## Thymosin beta-10 (Tmsb10), Rattus norvegicus [P63312]

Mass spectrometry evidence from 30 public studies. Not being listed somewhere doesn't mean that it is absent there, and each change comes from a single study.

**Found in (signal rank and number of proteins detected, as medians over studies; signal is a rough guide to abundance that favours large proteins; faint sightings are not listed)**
• PC12 cells  rank 150 of 3900 (1 study)
• INS-1 832/13 cells  rank 230 of 3200 (1 study)
• testis  rank 370 of 4400 (2 studies, 220 to 520)
• lung  rank 470 of 5100 (1 study)
• astrocytes  rank 240 of 780 (1 study)
• spleen  rank 540 of 2600 (1 study)
• skeletal muscle  rank 700 of 3400 (1 study)
• cerebellar white matter  rank 840 of 4900 (1 study)
• hippocampus  rank 850 of 4600 (6 studies, 79 to 4800)
• spinal dorsal horn  rank 580 of 1700 (1 study)
• heart ventricle  rank 760 of 2100 (1 study)
• INS-1 cells  rank 1100 of 4600 (1 study)
• bronchoalveolar lavage fluid  rank 650 of 1100 (1 study)
• visual cortex  rank 890 of 1900 (1 study)
• cerebral cortex  rank 1400 of 3900 (1 study)
• kidney  rank 1800 of 5100 (3 studies, 1700 to 4300)
• cardiac fibroblasts  rank 1400 of 2800 (1 study)
• cardiomyocytes  rank 2000 of 5500 (1 study)
• cerebellum molecular layer  rank 2000 of 5100 (1 study)
• spinal cord  rank 2400 of 5500 (2 studies, 1300 to 3500)
• liver  rank 1800 of 2900 (4 studies, 1500 to 2000)

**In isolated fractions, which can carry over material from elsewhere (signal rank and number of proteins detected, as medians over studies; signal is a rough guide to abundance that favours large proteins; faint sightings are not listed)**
• C6 cells, culture medium  rank 180 of 630 (1 study)

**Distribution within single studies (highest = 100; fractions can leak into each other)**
• spleen 100, liver 13, heart 7, testis 1
• testis 100, lung 50, skeletal muscle 32, kidney 10

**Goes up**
• angiotumoroids of primary rat breast tumor cells co-cultured with adipose-derived microvascular fragments in low-attachment culture vs spheroids of primary rat breast tumor cells grown in low-attachment culture; angiotumoroid (tumor cells plus microvascular fragments) vs tumor cell spheroid: 1.5-fold (n=4)

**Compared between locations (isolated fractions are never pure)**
• Rattus norvegicus; C6 glioma cells vs astrocytes: quantified only in Astrocytes alone (n=11)
• femoral bone tissue of rats; defect callus with scaffold vs contralateral bone, diabetic rats, 21 days: 3.9-fold higher (n=4)
• Rattus norvegicus; lung vs kidney: 4.4-fold higher (n=4)
• Rattus norvegicus; leg muscle vs kidney: 3.4-fold higher (n=4)
• Rattus norvegicus; testis vs kidney: 10-fold higher (n=4)
• Rattus norvegicus; testis vs liver: 5-fold higher (n=3)

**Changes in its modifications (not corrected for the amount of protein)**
• S41 phosphorylation (P63312): differentiated rat L6 myotubes; aripiprazole vs untreated: 2.3-fold higher (n=4)
• S41 phosphorylation (P63312): differentiated rat L6 myotubes; hyperosmotic stress vs untreated: 1.9-fold higher (n=3)
• T23 phosphorylation (P63312): differentiated rat L6 myotubes; thapsigargin vs untreated: 13-fold higher (n=4)
• T23 phosphorylation (P63312): differentiated rat L6 myotubes; hyperosmotic stress vs untreated: 2.3-fold higher (n=3)
• T34 phosphorylation (P63312): differentiated rat L6 myotubes; thapsigargin vs untreated: 3.8-fold higher (n=4)
• T34 phosphorylation (P63312): differentiated rat L6 myotubes; hyperosmotic stress vs untreated: 1.9-fold lower (n=3)